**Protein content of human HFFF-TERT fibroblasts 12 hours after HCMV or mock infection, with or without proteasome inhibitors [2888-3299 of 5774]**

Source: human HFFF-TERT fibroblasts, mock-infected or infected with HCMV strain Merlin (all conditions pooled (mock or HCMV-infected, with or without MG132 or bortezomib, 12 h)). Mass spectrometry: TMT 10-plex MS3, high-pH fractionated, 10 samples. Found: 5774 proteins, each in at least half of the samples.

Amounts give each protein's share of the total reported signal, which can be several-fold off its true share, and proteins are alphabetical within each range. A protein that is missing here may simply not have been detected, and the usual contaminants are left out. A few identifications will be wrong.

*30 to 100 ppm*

| gene | protein name | organism |
| --- | --- | --- |
| ABCC4 | ATP-binding cassette sub-family C member 4 | Homo sapiens |
| ABHD12 | Lysophosphatidylserine lipase ABHD12 | Homo sapiens |
| ACBD5 | Acyl-CoA-binding domain-containing protein 5 | Homo sapiens |
| ACOX3 | Peroxisomal acyl-coenzyme A oxidase 3 | Homo sapiens |
| ACSS2 | Acetyl-coenzyme A synthetase, cytoplasmic | Homo sapiens |
| ACTR8 | Actin-related protein 8 | Homo sapiens |
| ADGRA2 | Adhesion G protein-coupled receptor A2 | Homo sapiens |
| AFAP1L1 | Actin filament-associated protein 1-like 1 | Homo sapiens |
| AFG2B | ATPase family gene 2 protein homolog B | Homo sapiens |
| AGO1 | Protein argonaute-1 | Homo sapiens |
| AGO3 | Protein argonaute-3 | Homo sapiens |
| AGRN | Agrin | Homo sapiens |
| AK6 | Adenylate kinase isoenzyme 6 | Homo sapiens |
| AKR1C3 | Aldo-keto reductase family 1 member C3 | Homo sapiens |
| ALDH16A1 | Aldehyde dehydrogenase family 16 member A1 | Homo sapiens |
| ALG2 | Alpha-1,3/1,6-mannosyltransferase ALG2 | Homo sapiens |
| AMD1 | S-adenosylmethionine decarboxylase proenzyme | Homo sapiens |
| ANAPC1 | Anaphase-promoting complex subunit 1 | Homo sapiens |
| ANAPC7 | Anaphase-promoting complex subunit 7 | Homo sapiens |
| ANKRD17 | Ankyrin repeat domain-containing protein 17 | Homo sapiens |
| APBB1 | Amyloid beta precursor protein binding family B member 1 | Homo sapiens |
| APP | Amyloid-beta precursor protein | Homo sapiens |
| APPL1 | DCC-interacting protein 13-alpha | Homo sapiens |
| ARF6 | ADP-ribosylation factor 6 | Homo sapiens |
| ARHGAP31 | Rho GTPase-activating protein 31 | Homo sapiens |
| ARHGEF11 | Rho guanine nucleotide exchange factor 11 | Homo sapiens |
| ARID5B | AT-rich interactive domain-containing protein 5B | Homo sapiens |
| ARL6IP4 | ADP-ribosylation factor-like protein 6-interacting protein 4 | Homo sapiens |
| ARL8A | ADP-ribosylation factor-like protein 8A | Homo sapiens |
| ARMC8 | Armadillo repeat-containing protein 8 | Homo sapiens |
| ARMCX1 | Armadillo repeat-containing X-linked protein 1 | Homo sapiens |
| ATAD2 | ATPase family AAA domain-containing protein 2 | Homo sapiens |
| ATG101 | Autophagy-related protein 101 | Homo sapiens |
| ATG2B | Autophagy-related protein 2 homolog B | Homo sapiens |
| ATG7 | Ubiquitin-like modifier-activating enzyme ATG7 | Homo sapiens |
| ATP6AP1 | V-type proton ATPase subunit S1 | Homo sapiens |
| ATP6AP2 | Renin receptor | Homo sapiens |
| AVEN | Cell death regulator Aven | Homo sapiens |
| BABAM2 | BRISC and BRCA1-A complex member 2 | Homo sapiens |
| BBX | HMG box transcription factor BBX | Homo sapiens |
| BCAP31 | B-cell receptor-associated protein 31 | Homo sapiens |
| BCAR3 | Breast cancer anti-estrogen resistance protein 3 | Homo sapiens |
| BPNT1 | 3'(2'),5'-bisphosphate nucleotidase 1 | Homo sapiens |
| BPNT2 | Golgi-resident adenosine 3',5'-bisphosphate 3'-phosphatase | Homo sapiens |
| BST1 | ADP-ribosyl cyclase/cyclic ADP-ribose hydrolase 2 | Homo sapiens |
| BYSL | Bystin | Homo sapiens |
| CAMK1 | Calcium/calmodulin-dependent protein kinase type 1 | Homo sapiens |
| CAMSAP1 | Calmodulin-regulated spectrin-associated protein 1 | Homo sapiens |
| CAPN5 | Calpain-5 | Homo sapiens |
| CBFB | Core-binding factor subunit beta | Homo sapiens |
| CBX6 | Chromobox protein homolog 6 | Homo sapiens |
| CCDC43 | Coiled-coil domain-containing protein 43 | Homo sapiens |
| CDC23 | Cell division cycle protein 23 homolog | Homo sapiens |
| CDK5 | Cyclin-dependent kinase 5 | Homo sapiens |
| CDV3 | Protein CDV3 homolog | Homo sapiens |
| CEP192 | Centrosomal protein of 192 kDa | Homo sapiens |
| CEP43 | Centrosomal protein 43 | Homo sapiens |
| CEP44 | Centrosomal protein of 44 kDa | Homo sapiens |
| CERCAM | Inactive glycosyltransferase 25 family member 3 | Homo sapiens |
| CHTOP | Chromatin target of PRMT1 protein | Homo sapiens |
| CIAO2B | Cytosolic iron-sulfur assembly component 2B | Homo sapiens |
| CLASP2 | CLIP-associating protein 2 | Homo sapiens |
| CLMP | CXADR-like membrane protein | Homo sapiens |
| CMTR1 | Cap-specific mRNA (nucleoside-2'-O-)-methyltransferase 1 | Homo sapiens |
| CNOT3 | CCR4-NOT transcription complex subunit 3 | Homo sapiens |
| COG3 | Conserved oligomeric Golgi complex subunit 3 | Homo sapiens |
| COL18A1 | Collagen alpha-1(XVIII) chain | Homo sapiens |
| COMMD6 | COMM domain-containing protein 6 | Homo sapiens |
| COPS7A | COP9 signalosome complex subunit 7a | Homo sapiens |
| COPS9 | COP9 signalosome complex subunit 9 | Homo sapiens |
| COPZ1 | Coatomer subunit zeta-1 | Homo sapiens |
| CORO7 | Coronin-7 | Homo sapiens |
| CPSF3 | Cleavage and polyadenylation specificity factor subunit 3 | Homo sapiens |
| CRADD | Death domain-containing protein CRADD | Homo sapiens |
| CRMP1 | Dihydropyrimidinase-related protein 1 | Homo sapiens |
| CRYAB | Alpha-crystallin B chain | Homo sapiens |
| CTBP2 | C-terminal-binding protein 2 | Homo sapiens |
| CTDP1 | RNA polymerase II subunit A C-terminal domain phosphatase | Homo sapiens |
| CTNNAL1 | Alpha-catulin | Homo sapiens |
| CWC22 | Pre-mRNA-splicing factor CWC22 homolog | Homo sapiens |
| CYGB | Cytoglobin | Homo sapiens |
| CYP20A1 | Cytochrome P450 20A1 | Homo sapiens |
| DBR1 | Lariat debranching enzyme | Homo sapiens |
| DCAF13 | DDB1- and CUL4-associated factor 13 | Homo sapiens |
| DCTN4 | Dynactin subunit 4 | Homo sapiens |
| DDRGK1 | DDRGK domain-containing protein 1 | Homo sapiens |
| DDX20 | Probable ATP-dependent RNA helicase DDX20 | Homo sapiens |
| DDX55 | ATP-dependent RNA helicase DDX55 | Homo sapiens |
| DENND10 | DENN domain-containing protein 10 | Homo sapiens |
| DHCR24 | Delta(24)-sterol reductase | Homo sapiens |
| DIAPH3 | Protein diaphanous homolog 3 | Homo sapiens |
| DNAAF9 | Dynein axonemal assembly factor 9 | Homo sapiens |
| DNAJC11 | DnaJ homolog subfamily C member 11 | Homo sapiens |
| DNAJC17 | DnaJ homolog subfamily C member 17 | Homo sapiens |
| DNAJC2 | DnaJ homolog subfamily C member 2 | Homo sapiens |
| DNAJC8 | DnaJ homolog subfamily C member 8 | Homo sapiens |
| DPP4 | Dipeptidyl peptidase 4 | Homo sapiens |
| DYSF | Dysferlin | Homo sapiens |
| ECD | Protein ecdysoneless homolog | Homo sapiens |
| ECI1 | Enoyl-CoA delta isomerase 1, mitochondrial | Homo sapiens |
| ECM1 | Extracellular matrix protein 1 | Homo sapiens |
| EEFSEC | Selenocysteine-specific elongation factor | Homo sapiens |
| EFR3A | Protein EFR3 homolog A | Homo sapiens |
| EHMT1 | Histone-lysine N-methyltransferase EHMT1 | Homo sapiens |
| EIF2B4 | Translation initiation factor eIF2B subunit delta | Homo sapiens |
| ELP3 | Elongator complex protein 3 | Homo sapiens |
| EMC2 | ER membrane protein complex subunit 2 | Homo sapiens |
| EMG1 | Ribosomal RNA small subunit methyltransferase NEP1 | Homo sapiens |
| EML1 | Echinoderm microtubule-associated protein-like 1 | Homo sapiens |
| EML3 | Echinoderm microtubule-associated protein-like 3 | Homo sapiens |
| EML4 | Echinoderm microtubule-associated protein-like 4 | Homo sapiens |
| ENSA | Alpha-endosulfine | Homo sapiens |
| ERCC4 | DNA repair endonuclease XPF | Homo sapiens |
| ERCC5 | DNA excision repair protein ERCC-5 | Homo sapiens |
| ERGIC1 | Endoplasmic reticulum-Golgi intermediate compartment protein 1 | Homo sapiens |
| EXOSC2 | Exosome complex component RRP4 | Homo sapiens |
| FAT4 | Protocadherin Fat 4 | Homo sapiens |
| FBXO38 | F-box only protein 38 | Homo sapiens |
| FCF1 | rRNA-processing protein FCF1 homolog | Homo sapiens |
| FDXR | NADPH:adrenodoxin oxidoreductase, mitochondrial | Homo sapiens |
| FGD4 | FYVE, RhoGEF and PH domain-containing protein 4 | Homo sapiens |
| FHL2 | Four and a half LIM domains protein 2 | Homo sapiens |
| FIBP | Acidic fibroblast growth factor intracellular-binding protein | Homo sapiens |
| FILIP1L | Filamin A-interacting protein 1-like | Homo sapiens |
| FKBP11 | Peptidyl-prolyl cis-trans isomerase FKBP11 | Homo sapiens |
| FLT1 | Vascular endothelial growth factor receptor 1 | Homo sapiens |
| FMN2 | Formin-2 | Homo sapiens |
| FMR1 | Fragile X messenger ribonucleoprotein 1 | Homo sapiens |
| FNTB | Protein farnesyltransferase subunit beta | Homo sapiens |
| FOSL1 | Fos-related antigen 1 | Homo sapiens |
| FTL | Ferritin light chain | Homo sapiens |
| FUCA2 | Plasma alpha-L-fucosidase | Homo sapiens |
| GALNS | N-acetylgalactosamine-6-sulfatase | Homo sapiens |
| GGNBP2 | Gametogenetin-binding protein 2 | Homo sapiens |
| GIT2 | ARF GTPase-activating protein GIT2 | Homo sapiens |
| GLUL | Glutamine synthetase | Homo sapiens |
| gM | Envelope glycoprotein M | Human cytomegalovirus |
| GMEB1 | Glucocorticoid modulatory element-binding protein 1 | Homo sapiens |
| GMFB | Glia maturation factor beta | Homo sapiens |
| GMPPB | Mannose-1-phosphate guanylyltransferase catalytic subunit beta | Homo sapiens |
| GOLGA1 | Golgin subfamily A member 1 | Homo sapiens |
| GON7 | EKC/KEOPS complex subunit GON7 | Homo sapiens |
| GPRASP2 | G-protein coupled receptor-associated sorting protein 2 | Homo sapiens |
| GRK2 | Beta-adrenergic receptor kinase 1 | Homo sapiens |
| GSTT1 | Glutathione S-transferase theta-1 | Homo sapiens |
| GTF2B | Transcription initiation factor IIB | Homo sapiens |
| GTF2F2 | General transcription factor IIF subunit 2 | Homo sapiens |
| GTF3C3 | General transcription factor 3C polypeptide 3 | Homo sapiens |
| GTPBP1 | GTP-binding protein 1 | Homo sapiens |
| GULP1 | PTB domain-containing engulfment adapter protein 1 | Homo sapiens |
| GYS1 | Glycogen [starch] synthase, muscle | Homo sapiens |
| H1-10 | Histone H1.10 | Homo sapiens |
| HDAC5 | Histone deacetylase 5 | Homo sapiens |
| HEATR5A | HEAT repeat-containing protein 5A | Homo sapiens |
| HECTD3 | E3 ubiquitin-protein ligase HECTD3 | Homo sapiens |
| HELZ2 | 3'-5' exoribonuclease HELZ2 | Homo sapiens |
| HK3 | Hexokinase-3 | Homo sapiens |
| HMCES | Abasic site processing protein HMCES | Homo sapiens |
| HMGN3 | High mobility group nucleosome-binding domain-containing protein 3 | Homo sapiens |
| HPCA | Neuron-specific calcium-binding protein hippocalcin | Homo sapiens |
| HRAS | GTPase HRas | Homo sapiens |
| IBTK | Inhibitor of Bruton tyrosine kinase | Homo sapiens |
| INTS13 | Integrator complex subunit 13 | Homo sapiens |
| INTS14 | Integrator complex subunit 14 | Homo sapiens |
| INTS4 | Integrator complex subunit 4 | Homo sapiens |
| IPO8 | Importin-8 | Homo sapiens |
| IRS2 | Insulin receptor substrate 2 | Homo sapiens |
| ISG15 | Ubiquitin-like protein ISG15 | Homo sapiens |
| ITFG1 | T-cell immunomodulatory protein | Homo sapiens |
| ITM2B | Integral membrane protein 2B | Homo sapiens |
| ITPR2 | Inositol 1,4,5-trisphosphate-gated calcium channel ITPR2 | Homo sapiens |
| JCAD | Junctional cadherin 5-associated protein | Homo sapiens |
| KCTD9 | BTB/POZ domain-containing protein KCTD9 | Homo sapiens |
| KDM3B | Lysine-specific demethylase 3B | Homo sapiens |
| KDM4A | Lysine-specific demethylase 4A | Homo sapiens |
| KDM5B | Lysine-specific demethylase 5B | Homo sapiens |
| KIF4A | Chromosome-associated kinesin KIF4A | Homo sapiens |
| KPNA2 | Importin subunit alpha-1 | Homo sapiens |
| LAMP2 | Lysosome-associated membrane glycoprotein 2 | Homo sapiens |
| LEO1 | RNA polymerase-associated protein LEO1 | Homo sapiens |
| LOXL2 | Lysyl oxidase homolog 2 | Homo sapiens |
| LRP1B | Low-density lipoprotein receptor-related protein 1B | Homo sapiens |
| LRRC17 | Leucine-rich repeat-containing protein 17 | Homo sapiens |
| LTBP1 | Latent-transforming growth factor beta-binding protein 1 | Homo sapiens |
| LXN | Latexin | Homo sapiens |
| M6PR | Cation-dependent mannose-6-phosphate receptor | Homo sapiens |
| MAD1L1 | Mitotic spindle assembly checkpoint protein MAD1 | Homo sapiens |
| MAGT1 | Dolichyl-diphosphooligosaccharide--protein glycosyltransferase subunit MAGT1 | Homo sapiens |
| MAML2 | Mastermind-like protein 2 | Homo sapiens |
| MAPK14 | Mitogen-activated protein kinase 14 | Homo sapiens |
| MAVS | Mitochondrial antiviral-signaling protein | Homo sapiens |
| MBNL1 | Muscleblind-like protein 1 | Homo sapiens |
| MCRIP1 | Mapk-regulated corepressor-interacting protein 1 | Homo sapiens |
| MCU | Calcium uniporter protein, mitochondrial | Homo sapiens |
| MDN1 | Midasin | Homo sapiens |
| MED24 | Mediator of RNA polymerase II transcription subunit 24 | Homo sapiens |
| MED25 | Mediator of RNA polymerase II transcription subunit 25 | Homo sapiens |
| METTL1 | tRNA (guanine-N(7)-)-methyltransferase | Homo sapiens |
| MFN1 | Mitofusin-1 | Homo sapiens |
| MGARP | Protein MGARP | Homo sapiens |
| MIDEAS | Mitotic deacetylase-associated SANT domain protein | Homo sapiens |
| MINDY3 | Ubiquitin carboxyl-terminal hydrolase MINDY-3 | Homo sapiens |
| MIOS | GATOR2 complex protein MIOS | Homo sapiens |
| MPDU1 | Mannose-P-dolichol utilization defect 1 protein | Homo sapiens |
| MPP1 | 55 kDa erythrocyte membrane protein | Homo sapiens |
| MRPL13 | Large ribosomal subunit protein uL13m | Homo sapiens |
| MRPL14 | Large ribosomal subunit protein uL14m | Homo sapiens |
| MRPL16 | Large ribosomal subunit protein uL16m | Homo sapiens |
| MRPL17 | Large ribosomal subunit protein bL17m | Homo sapiens |
| MRPL22 | Large ribosomal subunit protein uL22m | Homo sapiens |
| MRPL49 | Large ribosomal subunit protein mL49 | Homo sapiens |
| MRPL51 | Large ribosomal subunit protein mL51 | Homo sapiens |
| MTMR2 | Phosphatidylinositol-3,5-bisphosphate 3-phosphatase MTMR2 | Homo sapiens |
| MTPAP | Poly(A) RNA polymerase, mitochondrial | Homo sapiens |
| MYO9A | Unconventional myosin-IXa | Homo sapiens |
| NAA25 | N-alpha-acetyltransferase 25, NatB auxiliary subunit | Homo sapiens |
| NADK2 | NAD kinase 2, mitochondrial | Homo sapiens |
| NBN | Nibrin | Homo sapiens |
| NCAPG2 | Condensin-2 complex subunit G2 | Homo sapiens |
| NCOR1 | Nuclear receptor corepressor 1 | Homo sapiens |
| NDUFB10 | NADH dehydrogenase [ubiquinone] 1 beta subcomplex subunit 10 | Homo sapiens |
| NDUFB7 | NADH dehydrogenase [ubiquinone] 1 beta subcomplex subunit 7 | Homo sapiens |
| NDUFB9 | NADH dehydrogenase [ubiquinone] 1 beta subcomplex subunit 9 | Homo sapiens |
| NENF | Neudesin | Homo sapiens |
| NFIC | Nuclear factor 1 C-type | Homo sapiens |
| NFYC | Nuclear transcription factor Y subunit gamma | Homo sapiens |
| NHP2 | H/ACA ribonucleoprotein complex subunit 2 | Homo sapiens |
| NME7 | Nucleoside diphosphate kinase homolog 7 | Homo sapiens |
| NPC2 | NPC intracellular cholesterol transporter 2 | Homo sapiens |
| NT5C | 5'(3')-deoxyribonucleotidase, cytosolic type | Homo sapiens |
| NT5DC3 | 5'-nucleotidase domain-containing protein 3 | Homo sapiens |
| NTMT1 | N-terminal Xaa-Pro-Lys N-methyltransferase 1 | Homo sapiens |
| NUDT2 | Bis(5'-nucleosyl)-tetraphosphatase [asymmetrical] | Homo sapiens |
| NUFIP2 | FMR1-interacting protein NUFIP2 | Homo sapiens |
| NUP85 | Nuclear pore complex protein Nup85 | Homo sapiens |
| OASL | 2'-5'-oligoadenylate synthase-like protein | Homo sapiens |
| OSGIN1 | Oxidative stress-induced growth inhibitor 1 | Homo sapiens |
| OSTF1 | Osteoclast-stimulating factor 1 | Homo sapiens |
| P3H3 | Prolyl 3-hydroxylase 3 | Homo sapiens |
| PBK | Lymphokine-activated killer T-cell-originated protein kinase | Homo sapiens |
| PBX3 | Pre-B-cell leukemia transcription factor 3 | Homo sapiens |
| PCYT1B | Choline-phosphate cytidylyltransferase B | Homo sapiens |
| PDE5A | cGMP-specific 3',5'-cyclic phosphodiesterase | Homo sapiens |
| PEX14 | Peroxisomal membrane protein PEX14 | Homo sapiens |
| PHAX | Phosphorylated adapter RNA export protein | Homo sapiens |
| PHF14 | PHD finger protein 14 | Homo sapiens |
| PHF2 | Lysine-specific demethylase PHF2 | Homo sapiens |
| PHF6 | PHD finger protein 6 | Homo sapiens |
| PHLDB2 | Pleckstrin homology-like domain family B member 2 | Homo sapiens |
| PMPCA | Mitochondrial-processing peptidase subunit alpha | Homo sapiens |
| POGLUT1 | Protein O-glucosyltransferase 1 | Homo sapiens |
| POLA1 | DNA polymerase alpha catalytic subunit | Homo sapiens |
| POLR1E | DNA-directed RNA polymerase I subunit RPA49 | Homo sapiens |
| POLR2C | DNA-directed RNA polymerase II subunit RPB3 | Homo sapiens |
| POLR2G | DNA-directed RNA polymerase II subunit RPB7 | Homo sapiens |
| POLR3D | DNA-directed RNA polymerase III subunit RPC4 | Homo sapiens |
| POLR3F | DNA-directed RNA polymerase III subunit RPC6 | Homo sapiens |
| POMK | Protein O-mannose kinase | Homo sapiens |
| PPIL2 | RING-type E3 ubiquitin-protein ligase PPIL2 | Homo sapiens |
| PPP1R15B | Protein phosphatase 1 regulatory subunit 15B | Homo sapiens |
| PPP2R3A | Serine/threonine-protein phosphatase 2A regulatory subunit B'' subunit alpha | Homo sapiens |
| PPP2R5A | Serine/threonine-protein phosphatase 2A 56 kDa regulatory subunit alpha isoform | Homo sapiens |
| PPP2R5E | Serine/threonine-protein phosphatase 2A 56 kDa regulatory subunit epsilon isoform | Homo sapiens |
| PPP4R3A | Serine/threonine-protein phosphatase 4 regulatory subunit 3A | Homo sapiens |
| PPP6C | Serine/threonine-protein phosphatase 6 catalytic subunit | Homo sapiens |
| PRKAR1B | cAMP-dependent protein kinase type I-beta regulatory subunit | Homo sapiens |
| PRKD1 | Serine/threonine-protein kinase D1 | Homo sapiens |
| PRPF38B | Pre-mRNA-splicing factor 38B | Homo sapiens |
| PRRC2B | Protein PRRC2B | Homo sapiens |
| PTEN | Phosphatidylinositol 3,4,5-trisphosphate 3-phosphatase and dual-specificity protein phosphatase PTEN | Homo sapiens |
| PTER | N-acetyltaurine hydrolase | Homo sapiens |
| PTN | Pleiotrophin | Homo sapiens |
| PWP1 | Periodic tryptophan protein 1 homolog | Homo sapiens |
| PYCR1 | Pyrroline-5-carboxylate reductase 1, mitochondrial | Homo sapiens |
| PYCR2 | Pyrroline-5-carboxylate reductase 2 | Homo sapiens |
| QSOX2 | Sulfhydryl oxidase 2 | Homo sapiens |
| RAB22A | Ras-related protein Rab-22A | Homo sapiens |
| RAB30 | Ras-related protein Rab-30 | Homo sapiens |
| RAB3C | Ras-related protein Rab-3C | Homo sapiens |
| RANBP9 | Ran-binding protein 9 | Homo sapiens |
| RAP1A | Ras-related protein Rap-1A | Homo sapiens |
| RASAL2 | Ras GTPase-activating protein nGAP | Homo sapiens |
| RB1 | Retinoblastoma-associated protein | Homo sapiens |
| RBBP5 | Retinoblastoma-binding protein 5 | Homo sapiens |
| RBM15 | RNA-binding protein 15 | Homo sapiens |
| RBM22 | Pre-mRNA-splicing factor RBM22 | Homo sapiens |
| RBM23 | Probable RNA-binding protein 23 | Homo sapiens |
| RBM42 | RNA-binding protein 42 | Homo sapiens |
| RBM5 | RNA-binding protein 5 | Homo sapiens |
| RBMS3 | RNA-binding motif, single-stranded-interacting protein 3 | Homo sapiens |
| REEP5 | Receptor expression-enhancing protein 5 | Homo sapiens |
| RFC1 | Replication factor C subunit 1 | Homo sapiens |
| RFC4 | Replication factor C subunit 4 | Homo sapiens |
| RICTOR | Rapamycin-insensitive companion of mTOR | Homo sapiens |
| RNF31 | E3 ubiquitin-protein ligase RNF31 | Homo sapiens |
| RNF40 | E3 ubiquitin-protein ligase BRE1B | Homo sapiens |
| RNGTT | mRNA-capping enzyme | Homo sapiens |
| RP2 | Protein XRP2 | Homo sapiens |
| RPA2 | Replication protein A 32 kDa subunit | Homo sapiens |
| RPE | Ribulose-phosphate 3-epimerase | Homo sapiens |
| RPL29 | Large ribosomal subunit protein eL29 | Homo sapiens |
| RPL36 | Large ribosomal subunit protein eL36 | Homo sapiens |
| RPP30 | Ribonuclease P protein subunit p30 | Homo sapiens |
| RPS20 | Small ribosomal subunit protein uS10 | Homo sapiens |
| RRAS | Ras-related protein R-Ras | Homo sapiens |
| RRP1 | Ribosomal RNA processing protein 1 homolog A | Homo sapiens |
| RRP1B | Ribosomal RNA processing protein 1 homolog B | Homo sapiens |
| RWDD4 | RWD domain-containing protein 4 | Homo sapiens |
| SCFD2 | Sec1 family domain-containing protein 2 | Homo sapiens |
| SCRN3 | Secernin-3 | Homo sapiens |
| SDAD1 | Protein SDA1 homolog | Homo sapiens |
| SEC61A1 | Protein transport protein Sec61 subunit alpha isoform 1 | Homo sapiens |
| SEL1L | Protein sel-1 homolog 1 | Homo sapiens |
| SETD7 | Histone-lysine N-methyltransferase SETD7 | Homo sapiens |
| SHOC2 | Leucine-rich repeat protein SHOC-2 | Homo sapiens |
| SIRT1 | NAD-dependent protein deacetylase sirtuin-1 | Homo sapiens |
| SLC25A6 | ADP/ATP translocase 3 | Homo sapiens |
| SLC38A2 | Sodium-coupled neutral amino acid symporter 2 | Homo sapiens |
| SLC9A1 | Sodium/hydrogen exchanger 1 | Homo sapiens |
| SMARCA2 | SWI/SNF-related matrix-associated actin-dependent regulator of chromatin subfamily A member 2 | Homo sapiens |
| SMC5 | Structural maintenance of chromosomes protein 5 | Homo sapiens |
| SMC6 | Structural maintenance of chromosomes protein 6 | Homo sapiens |
| SMG1 | Serine/threonine-protein kinase SMG1 | Homo sapiens |
| SMN1 | Survival motor neuron protein | Homo sapiens |
| SMPD1 | Sphingomyelin phosphodiesterase | Homo sapiens |
| SNRPF | Small nuclear ribonucleoprotein F | Homo sapiens |
| SNX4 | Sorting nexin-4 | Homo sapiens |
| SOAT1 | Sterol O-acyltransferase 1 | Homo sapiens |
| SORBS3 | Vinexin | Homo sapiens |
| SPART | Spartin | Homo sapiens |
| SRPK1 | SRSF protein kinase 1 | Homo sapiens |
| SRSF10 | Serine/arginine-rich splicing factor 10 | Homo sapiens |
| SRSF2 | Serine/arginine-rich splicing factor 2 | Homo sapiens |
| STAU2 | Double-stranded RNA-binding protein Staufen homolog 2 | Homo sapiens |
| STRN4 | Striatin-4 | Homo sapiens |
| STT3B | Dolichyl-diphosphooligosaccharide--protein glycosyltransferase subunit STT3B | Homo sapiens |
| STXBP4 | Syntaxin-binding protein 4 | Homo sapiens |
| SUDS3 | Sin3 histone deacetylase corepressor complex component SDS3 | Homo sapiens |
| SUPT4H1 | Transcription elongation factor SPT4 | Homo sapiens |
| SYDE1 | Rho GTPase-activating protein SYDE1 | Homo sapiens |
| SYNRG | Synergin gamma | Homo sapiens |
| TAB1 | TGF-beta-activated kinase 1 and MAP3K7-binding protein 1 | Homo sapiens |
| TACO1 | Translational activator of cytochrome c oxidase 1 | Homo sapiens |
| TAF6 | Transcription initiation factor TFIID subunit 6 | Homo sapiens |
| TARS3 | Threonine--tRNA ligase 2, cytoplasmic | Homo sapiens |
| TAX1BP3 | Tax1-binding protein 3 | Homo sapiens |
| TBCEL | Tubulin-specific chaperone cofactor E-like protein | Homo sapiens |
| TBL2 | Transducin beta-like protein 2 | Homo sapiens |
| TCEA3 | Transcription elongation factor A protein 3 | Homo sapiens |
| TCOF1 | Treacle protein | Homo sapiens |
| TDP1 | Tyrosyl-DNA phosphodiesterase 1 | Homo sapiens |
| TEAD3 | Transcriptional enhancer factor TEF-5 | Homo sapiens |
| TENT5A | Terminal nucleotidyltransferase 5A | Homo sapiens |
| TEX2 | Testis-expressed protein 2 | Homo sapiens |
| TFAM | Transcription factor A, mitochondrial | Homo sapiens |
| TGFBR2 | TGF-beta receptor type-2 | Homo sapiens |
| THBS2 | Thrombospondin-2 | Homo sapiens |
| THOC5 | THO complex subunit 5 | Homo sapiens |
| THOC7 | THO complex subunit 7 | Homo sapiens |
| TJAP1 | Tight junction-associated protein 1 | Homo sapiens |
| TLE4 | Transducin-like enhancer protein 4 | Homo sapiens |
| TLR9 | Toll-like receptor 9 | Homo sapiens |
| TM9SF2 | Transmembrane 9 superfamily member 2 | Homo sapiens |
| TMED9 | Transmembrane emp24 domain-containing protein 9 | Homo sapiens |
| TMEM165 | Putative divalent cation/proton antiporter TMEM165 | Homo sapiens |
| TMX4 | Thioredoxin-related transmembrane protein 4 | Homo sapiens |
| TNFRSF11B | Tumor necrosis factor receptor superfamily member 11B | Homo sapiens |
| TOLLIP | Toll-interacting protein | Homo sapiens |
| TOP3B | DNA topoisomerase 3-beta-1 | Homo sapiens |
| TOX | Thymocyte selection-associated high mobility group box protein TOX | Homo sapiens |
| TP53I3 | Quinone oxidoreductase PIG3 | Homo sapiens |
| TRABD | TraB domain-containing protein | Homo sapiens |
| TRAF6 | TNF receptor-associated factor 6 | Homo sapiens |
| TRAPPC8 | Trafficking protein particle complex subunit 8 | Homo sapiens |
| TRHDE | Thyrotropin-releasing hormone-degrading ectoenzyme | Homo sapiens |
| TRIM21 | E3 ubiquitin-protein ligase TRIM21 | Homo sapiens |
| TRIM23 | E3 ubiquitin-protein ligase TRIM23 | Homo sapiens |
| TRIM3 | Tripartite motif-containing protein 3 | Homo sapiens |
| TRPV2 | Transient receptor potential cation channel subfamily V member 2 | Homo sapiens |
| TSC2 | Tuberin | Homo sapiens |
| TTC27 | Tetratricopeptide repeat protein 27 | Homo sapiens |
| TTC28 | Tetratricopeptide repeat protein 28 | Homo sapiens |
| TTC5 | Tetratricopeptide repeat protein 5 | Homo sapiens |
| TTL | Tubulin--tyrosine ligase | Homo sapiens |
| TULP3 | Tubby-related protein 3 | Homo sapiens |
| TXNRD2 | Thioredoxin reductase 2, mitochondrial | Homo sapiens |
| UBE2B | Ubiquitin-conjugating enzyme E2 B | Homo sapiens |
| UBE2L6 | Ubiquitin/ISG15-conjugating enzyme E2 L6 | Homo sapiens |
| UBR1 | E3 ubiquitin-protein ligase UBR1 | Homo sapiens |
| UBXN7 | UBX domain-containing protein 7 | Homo sapiens |
| UL80 | Capsid scaffolding protein | Human cytomegalovirus |
| UQCRH | Cytochrome b-c1 complex subunit 6, mitochondrial | Homo sapiens |
| UTP6 | U3 small nucleolar RNA-associated protein 6 homolog | Homo sapiens |
| VAMP3 | Vesicle-associated membrane protein 3 | Homo sapiens |
| VEZF1 | Vascular endothelial zinc finger 1 | Homo sapiens |
| VPS37B | Vacuolar protein sorting-associated protein 37B | Homo sapiens |
| VPS8 | Vacuolar protein sorting-associated protein 8 homolog | Homo sapiens |
| WDR18 | WD repeat-containing protein 18 | Homo sapiens |
| WDR5 | WD repeat-containing protein 5 | Homo sapiens |
| WDR89 | WD repeat-containing protein 89 | Homo sapiens |
| WIZ | Protein Wiz | Homo sapiens |
| WWTR1 | WW domain-containing transcription regulator protein 1 | Homo sapiens |
| XBP1 | X-box-binding protein 1 | Homo sapiens |
| YBX1 | Y-box-binding protein 1 | Homo sapiens |
| YME1L1 | ATP-dependent zinc metalloprotease YME1L1 | Homo sapiens |
| YY1 | Transcriptional repressor protein YY1 | Homo sapiens |
| ZFAND2A | AN1-type zinc finger protein 2A | Homo sapiens |
| ZFC3H1 | Zinc finger C3H1 domain-containing protein | Homo sapiens |
| ZNF207 | BUB3-interacting and GLEBS motif-containing protein ZNF207 | Homo sapiens |
| ZNF326 | DBIRD complex subunit ZNF326 | Homo sapiens |
| ZNF830 | Zinc finger protein 830 | Homo sapiens |
| ZSWIM8 | Zinc finger SWIM domain-containing protein 8 | Homo sapiens |